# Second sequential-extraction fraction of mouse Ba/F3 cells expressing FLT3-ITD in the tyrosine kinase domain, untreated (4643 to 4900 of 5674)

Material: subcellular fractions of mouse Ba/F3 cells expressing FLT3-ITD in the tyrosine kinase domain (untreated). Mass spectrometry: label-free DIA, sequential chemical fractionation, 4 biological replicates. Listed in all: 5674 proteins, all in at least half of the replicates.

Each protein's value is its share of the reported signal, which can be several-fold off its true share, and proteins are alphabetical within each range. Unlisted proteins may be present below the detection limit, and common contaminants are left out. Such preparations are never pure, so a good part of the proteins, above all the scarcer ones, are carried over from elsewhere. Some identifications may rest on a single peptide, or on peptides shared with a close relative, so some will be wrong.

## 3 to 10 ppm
gene	name	annotated in
Aagab	Alpha- and gamma-adaptin-binding protein p34	cytoplasm and cytosol
Abcb11	Bile salt export pump	apical cell membrane and recycling endosome membrane
Abhd11	sn-1-specific diacylglycerol lipase ABHD11	mitochondrion
Abhd5	1-acylglycerol-3-phosphate O-acyltransferase ABHD5	cytoplasm and lipid droplet
Acat2	Acetyl-CoA acetyltransferase, cytosolic	cytoplasm and cytosol
Adam15	Disintegrin and metalloproteinase domain-containing protein 15	endomembrane system and cell junction
Adgrg3	Adhesion G protein-coupled receptor G3	cell membrane
Aldh4a1	Delta-1-pyrroline-5-carboxylate dehydrogenase, mitochondrial	mitochondrion
Anapc11	Anaphase-promoting complex subunit 11	cytoplasm and nucleus
Ankrd44	Serine/threonine-protein phosphatase 6 regulatory ankyrin repeat subunit B	
Ap5z1	AP-5 complex subunit zeta-1	cytoplasm and nucleus
Apex2	DNA-(apurinic or apyrimidinic site) endonuclease 2	nucleus and cytoplasm
Apobec3	DNA dC->dU-editing enzyme APOBEC-3	cytoplasm
Armc7	Armadillo repeat-containing protein 7	
Armc9	LisH domain-containing protein ARMC9	cytoplasm and cytoskeleton
Arnt	Aryl hydrocarbon receptor nuclear translocator	nucleus
Atg16l1	Autophagy-related protein 16-1	cytoplasm and preautophagosomal structure membrane
Atg2b	Autophagy-related protein 2 homolog B	preautophagosomal structure membrane and lipid droplet
Atg5	Autophagy protein 5	cytoplasm and preautophagosomal structure membrane
Atp9b	Probable phospholipid-transporting ATPase IIB	Golgi
Atpaf2	ATP synthase mitochondrial F1 complex assembly factor 2	mitochondrion
B3GNT2	N-acetyllactosaminide beta-1,3-N-acetylglucosaminyltransferase 2	Golgi
B4galt5	Beta-1,4-galactosyltransferase 5	Golgi
Bcorl1	BCL-6 corepressor-like protein 1	nucleus
Bdp1	Transcription factor TFIIIB component B'' homolog	nucleus
Borcs6	BLOC-1-related complex subunit 6	lysosome
Bpnt1	3'(2'),5'-bisphosphate nucleotidase 1	
Brpf1	Peregrin	nucleus and chromosome
Casp9	Caspase-9	
Cbx8	Chromobox protein homolog 8	nucleus and chromosome
Ccdc88a	Girdin	cell membrane and cytoplasm
Cd84	SLAM family member 5	cell membrane
Cdadc1	Cytidine and dCMP deaminase domain-containing protein 1	cytoplasm and nucleus
Cenpc	Centromere protein C	nucleus and chromosome
Cenps	Centromere protein S	nucleus and chromosome
Cfap97	Cilia- and flagella-associated protein 97	
Chek2	Serine/threonine-protein kinase Chk2	nucleus and pml body
Chfr	E3 ubiquitin-protein ligase CHFR	nucleus and pml body
Chmp6	Charged multivesicular body protein 6	endomembrane system and endosome membrane
Chst12	Carbohydrate sulfotransferase 12	Golgi
Clk2	Dual specificity protein kinase CLK2	nucleus
Coa7	Cytochrome c oxidase assembly factor 7	mitochondrion
Cramp1	Protein cramped-like	nucleus
Crtc3	CREB-regulated transcription coactivator 3	nucleus and cytoplasm
Csf2rb2	Interleukin-3 receptor class 2 subunit beta	membrane
Ctdspl2	CTD small phosphatase-like protein 2	
Cyth4	Cytohesin-4	cell membrane
Dalrd3	DALR anticodon-binding domain-containing protein 3	
Dcaf13	DDB1- and CUL4-associated factor 13	nucleus and nucleolus
Ddx19b		
Ddx51	ATP-dependent RNA helicase DDX51	nucleus and nucleolus
Deaf1	Deformed epidermal autoregulatory factor 1 homolog	nucleus and cytoplasm
Depdc5	GATOR1 complex protein DEPDC5	lysosome and cytoplasm
Dgcr6	Protein DGCR6	
Dhps	Deoxyhypusine synthase	
Dip2a	Disco-interacting protein 2 homolog A	cell membrane and mitochondrion
Dnajc5	DnaJ homolog subfamily C member 5	cytoplasm and cytosol
Eef2k	Eukaryotic elongation factor 2 kinase	
Eif2ak4	eIF-2-alpha kinase GCN2	cytoplasm
Elk3	ETS domain-containing protein Elk-3	nucleus
Emc3	ER membrane protein complex subunit 3	endoplasmic reticulum
Emp3	Epithelial membrane protein 3	membrane
Epn1	Epsin-1	cytoplasm and cell membrane
Faap20	Fanconi anemia core complex-associated protein 20	nucleus and chromosome
Fan1	Fanconi-associated nuclease 1	nucleus
Fanca	Fanconi anemia group A protein homolog	nucleus and cytoplasm
Far1	Fatty acyl-CoA reductase 1	peroxisome
Fdx1	Adrenodoxin, mitochondrial	mitochondrion
Fdx2	Ferredoxin-2, mitochondrial	mitochondrion
Fgd5	FYVE, RhoGEF and PH domain-containing protein 5	cytoplasm and cytoskeleton
Fn1	Fibronectin	secreted and extracellular space
Fundc2	FUN14 domain-containing protein 2	mitochondrion and nucleus
Galnt6	Polypeptide N-acetylgalactosaminyltransferase 6	Golgi
Gan	Gigaxonin	cytoplasm and cytoskeleton
Gcdh	Glutaryl-CoA dehydrogenase, mitochondrial	mitochondrion
Ggnbp2	Gametogenetin-binding protein 2	cytoplasmic vesicle
Gle1	mRNA export factor GLE1	nucleus and cytoplasm
Glipr2	Golgi-associated plant pathogenesis-related protein 1	Golgi
Golga7	Golgin subfamily A member 7	Golgi
Gosr1	Golgi SNAP receptor complex member 1	Golgi
Gpbp1l1	Vasculin-like protein 1	nucleus
Gsdmdc1		
Gstt3	Glutathione S-transferase theta-3	cytoplasm
Gtpbp2	GTP-binding protein 2	
H2-D1		
Hdac8	Histone deacetylase 8	nucleus and chromosome
Herc4	Probable E3 ubiquitin-protein ligase HERC4	cytoplasm and cytosol
Hgsnat	Heparan-alpha-glucosaminide N-acetyltransferase	lysosome
Hmgcs1	Hydroxymethylglutaryl-CoA synthase, cytoplasmic	cytoplasm
Hps5	BLOC-2 complex member HPS5	cytoplasm and cytosol
Hps6	BLOC-2 complex member HPS6	microsome membrane and cytoplasm
Hsdl2	Hydroxysteroid dehydrogenase-like protein 2	peroxisome and mitochondrion
Hus1	Checkpoint protein HUS1	nucleus and cytoplasm
Inpp5j	Phosphatidylinositol 4,5-bisphosphate 5-phosphatase A	cytoplasm
Ipo8	Importin-8	cytoplasm and nucleus
Isoc2a	Isochorismatase domain-containing protein 2A	cytoplasm and nucleus
Itfg1	T-cell immunomodulatory protein	secreted and membrane
Itga5	Integrin alpha-5	cell membrane and cell junction
Ivns1abp	Influenza virus NS1A-binding protein homolog	cytoplasm and cytoskeleton
Lias	Lipoyl synthase, mitochondrial	mitochondrion
Lmo4	LIM domain transcription factor LMO4	
Lrp12	Low-density lipoprotein receptor-related protein 12	membrane and coated pit
Lrrc20	Leucine-rich repeat-containing protein 20	
Macrod1	ADP-ribose glycohydrolase MACROD1	nucleus
Man2c1	Alpha-mannosidase 2C1	cytoplasm
Map3k20	Mitogen-activated protein kinase kinase kinase 20	cytoplasm and nucleus
Melk	Maternal embryonic leucine zipper kinase	cell membrane
Mettl5	rRNA N(6)-adenosine-methyltransferase METTL5	nucleus and presynapse
Mia2	Melanoma inhibitory activity protein 2	endoplasmic reticulum
Mindy1	Ubiquitin carboxyl-terminal hydrolase MINDY-1	
Mkln1	Muskelin	cytoplasm and cytosol
Mkrn1	E3 ubiquitin-protein ligase makorin-1	
Mocos	Molybdenum cofactor sulfurase	
Mon1a	Vacuolar fusion protein MON1 homolog A	
Mprip	Myosin phosphatase Rho-interacting protein	cytoplasm and cytoskeleton
Mrgprb2	Mas-related G-protein coupled receptor member B2	cell membrane
Mrpl47	Large ribosomal subunit protein uL29m	mitochondrion
Mrps35	Small ribosomal subunit protein mS35	mitochondrion
Mtmr14	Phosphatidylinositol-3,5-bisphosphate 3-phosphatase MTMR14	cytoplasm
Myd88	Myeloid differentiation primary response protein MyD88	cytoplasm and nucleus
Myl10	Myosin regulatory light chain 10	
Myo7a	Unconventional myosin-VIIa	cytoplasm and cell cortex
N4bp2l2	NEDD4-binding protein 2-like 2	
Nadk2	NAD kinase 2, mitochondrial	mitochondrion
Nav1	Neuron navigator 1	cytoplasm and cytoskeleton
Nbas		
Nckap5l	Nck-associated protein 5-like	cytoplasm and cytoskeleton
Ncoa2	Nuclear receptor coactivator 2	nucleus
Nf2	Merlin	cell membrane and cell projection
Nin	Ninein	cytoplasm and cytoskeleton
Nipsnap3b	Protein NipSnap homolog 3B	cytoplasm and cytosol
Nit1	Deaminated glutathione amidase	mitochondrion and cytoplasm
Nln	Neurolysin, mitochondrial	mitochondrion and cytoplasm
Nmnat3	Nicotinamide/nicotinic acid mononucleotide adenylyltransferase 3	mitochondrion
Noc2l	Nucleolar complex protein 2 homolog	nucleus and nucleoplasm
Nol10	Nucleolar protein 10	nucleus and nucleolus
Nptn	Neuroplastin	cell membrane and postsynaptic density
Nr2c2ap	Nuclear receptor 2C2-associated protein	nucleus
Nup133	Nuclear pore complex protein Nup133	nucleus and nuclear pore complex
Olr1	Oxidized low-density lipoprotein receptor 1	cell membrane and membrane raft
Osbpl2	Oxysterol-binding protein-related protein 2	cytoplasm and cytosol
Otud7b	OTU domain-containing protein 7B	cytoplasm and nucleus
Pafah2	Platelet-activating factor acetylhydrolase 2, cytoplasmic	cytoplasm and membrane
Pank1	Pantothenate kinase 1	nucleus and nucleolus
Pank2	Pantothenate kinase 2, mitochondrial	cytoplasm and cytosol
Pcyt2	Ethanolamine-phosphate cytidylyltransferase	
Pdp2	[Pyruvate dehydrogenase [acetyl-transferring]]-phosphatase 2, mitochondrial	mitochondrion
Pdss2	All trans-polyprenyl-diphosphate synthase PDSS2	mitochondrion
Pdxp	Chronophin	cytoplasm and cytosol
Pex6	Peroxisomal ATPase PEX6	cytoplasm and cytosol
Pglyrp1	Peptidoglycan recognition protein 1	cytoplasm and secreted
Pgm2l1	Glucose 1,6-bisphosphate synthase	cytoplasm and cytosol
Phc1	Polyhomeotic-like protein 1	nucleus
Phf12	PHD finger protein 12	nucleus
Pikfyve	1-phosphatidylinositol 3-phosphate 5-kinase	endosome membrane and early endosome membrane
Plaur	Urokinase plasminogen activator surface receptor	cell membrane and secreted
Plcb4		
Pofut2	GDP-fucose protein O-fucosyltransferase 2	endoplasmic reticulum and Golgi
Polm	DNA-directed DNA/RNA polymerase mu	nucleus
Polr3h	DNA-directed RNA polymerase III subunit RPC8	nucleus
Ppp1r13l	RelA-associated inhibitor	cytoplasm and nucleus
Ppp1r2	Protein phosphatase inhibitor 2	
Prex1	Phosphatidylinositol 3,4,5-trisphosphate-dependent Rac exchanger 1 protein	cytoplasm and cytosol
Prkd2	Serine/threonine-protein kinase D2	cytoplasm and cell membrane
Prr14	Proline-rich protein 14	chromosome and nucleus
Prss57	Serine protease 57	cytoplasmic granule lumen and secreted
Pygm	Glycogen phosphorylase, muscle form	
Qsox1	Sulfhydryl oxidase 1	Golgi and secreted
R3hdm2	R3H domain-containing protein 2	nucleus
Rab17	Ras-related protein Rab-17	recycling endosome membrane and melanosome
Rbm41	RNA-binding protein 41	
Rbm48	RNA-binding protein 48	
Renbp	N-acylglucosamine 2-epimerase	
Repin1	DNA-binding protein REPIN1	nucleus and cytoplasm
Rfk	Riboflavin kinase	cytoplasm
Rgl1	Ral guanine nucleotide dissociation stimulator-like 1	
Rint1	RAD50-interacting protein 1	cytoplasm and endoplasmic reticulum
Ripk1	Receptor-interacting serine/threonine-protein kinase 1	cytoplasm and cell membrane
Rlf		
Rnf138	E3 ubiquitin-protein ligase RNF138	chromosome
Rps6kb1	Ribosomal protein S6 kinase beta-1	cytoplasm and synapse
Rpusd2	Pseudouridylate synthase RPUSD2	
Rufy3	Protein RUFY3	cytoplasm and endomembrane system
Rusc1	AP-4 complex accessory subunit RUSC1	cytoplasm and nucleus
S100a1	Protein S100-A1	cytoplasm and sarcoplasmic reticulum
Sac3d1	SAC3 domain-containing protein 1	cytoplasm and cytoskeleton
Sec11c	Signal peptidase complex catalytic subunit SEC11C	endoplasmic reticulum
Secisbp2l	Selenocysteine insertion sequence-binding protein 2-like	
Sfmbt1	Scm-like with four MBT domains protein 1	nucleus
Sfr1	Swi5-dependent recombination DNA repair protein 1 homolog	nucleus
Shox2	Short stature homeobox protein 2	nucleus
Six4	Homeobox protein SIX4	nucleus and cytoplasm
Skp2	S-phase kinase-associated protein 2	cytoplasm and nucleus
Slc22a3	Solute carrier family 22 member 3	cell membrane and apical cell membrane
Slc25a31	ADP/ATP translocase 4	mitochondrion and membrane
Slc38a2	Sodium-coupled neutral amino acid symporter 2	cell membrane
Slc39a4	Zinc transporter ZIP4	cell membrane and recycling endosome membrane
Slf2	SMC5-SMC6 complex localization factor protein 2	nucleus and pml body
Slx1b	Structure-specific endonuclease subunit SLX1	nucleus
Smc1b	Structural maintenance of chromosomes protein 1B	nucleus and chromosome
Smurf2	E3 ubiquitin-protein ligase SMURF2	nucleus and cytoplasm
Snx20	Sorting nexin-20	early endosome membrane and cell membrane
Sos1	Son of sevenless homolog 1	
Spg11	Spatacsin	cytoplasm and cytosol
Spryd7	SPRY domain-containing protein 7	
Srpra	Signal recognition particle receptor subunit alpha	endoplasmic reticulum
St3gal2	CMP-N-acetylneuraminate-beta-galactosamide-alpha-2,3-sialyltransferase 2	Golgi and secreted
St8sia4	CMP-N-acetylneuraminate-poly-alpha-2,8-sialyltransferase	Golgi and secreted
Stim1	Stromal interaction molecule 1	cell membrane and endoplasmic reticulum
Suox	Sulfite oxidase, mitochondrial	mitochondrion
Sypl1	Synaptophysin-like protein 1	cytoplasmic vesicle membrane and melanosome
Tab2	TGF-beta-activated kinase 1 and MAP3K7-binding protein 2	membrane and endosome membrane
Taf1b	TATA box-binding protein-associated factor RNA polymerase I subunit B	nucleus and nucleolus
Taf1c	TATA box-binding protein-associated factor RNA polymerase I subunit C	nucleus and nucleolus
Tatdn2		
Tax1bp3	Tax1-binding protein 3	cytoplasm and nucleus
Tbl2	Transducin beta-like protein 2	
Tcf7l1	Transcription factor 7-like 1	nucleus
Tcn2	Transcobalamin-2	secreted
Tedc1	Tubulin epsilon and delta complex protein 1	cell projection and cilium
Tfe3	Transcription factor E3	cytoplasm and cytosol
Thbs1	Thrombospondin-1	secreted and cell surface
Thumpd2	U6 snRNA (guanine-N(2))-methyltransferase THUMPD2	nucleus
Tkfc	Triokinase/FMN cyclase	
Tldc1		
Tmco6	Transmembrane and coiled-coil domain-containing protein 6	membrane
Tmem131	Transmembrane protein 131	membrane
Tmem63a	Mechanosensitive cation channel TMEM63A	lysosome and early endosome membrane
Tnrc18	Trinucleotide repeat-containing gene 18 protein	
Tor1b	Torsin-1B	endoplasmic reticulum and nucleus
Traf3ip1	TRAF3-interacting protein 1	cytoplasm and cytoskeleton
Trim14	Tripartite motif-containing protein 14	mitochondrion and cytoplasmic vesicle
Trmt11	tRNA (guanine(10)-N(2))-methyltransferase TRMT11	cytoplasm
Tsen15	tRNA-splicing endonuclease subunit Sen15	nucleus and nucleolus
Tsen34	tRNA-splicing endonuclease subunit Sen34	nucleus and nucleolus
Tspan8	Tetraspanin-8	cell membrane
Tsr3	18S rRNA aminocarboxypropyltransferase	cytoplasm
Ube2f	NEDD8-conjugating enzyme UBE2F	
Ube2g2	Ubiquitin-conjugating enzyme E2 G2	endoplasmic reticulum and lipid droplet
Ube2r2	Ubiquitin-conjugating enzyme E2 R2	
Ubl3	Ubiquitin-like protein 3	cell membrane
Ubr2	E3 ubiquitin-protein ligase UBR2	nucleus and chromosome
Utp14b	U3 small nucleolar RNA-associated protein 14 homolog B	nucleus and nucleolus
Vamp2	Vesicle-associated membrane protein 2	cytoplasmic vesicle and secretory vesicle
Wdfy1	WD repeat and FYVE domain-containing protein 1	early endosome
Zbtb3	Zinc finger and BTB domain-containing protein 3	nucleus
Zbtb34		
Zbtb45	Zinc finger and BTB domain-containing protein 45	nucleus
Zer1	Protein zer-1 homolog	
Zfand2b	AN1-type zinc finger protein 2B	endoplasmic reticulum
Zfp101		
Zfp362		
Zfp407		
Zfp646	Zinc finger protein 646	
Zfp839		
Znf668	Zinc finger protein 668	nucleus
Zyg11b	Protein zyg-11 homolog B	
Zzef1	Zinc finger ZZ-type and EF-hand domain-containing protein 1	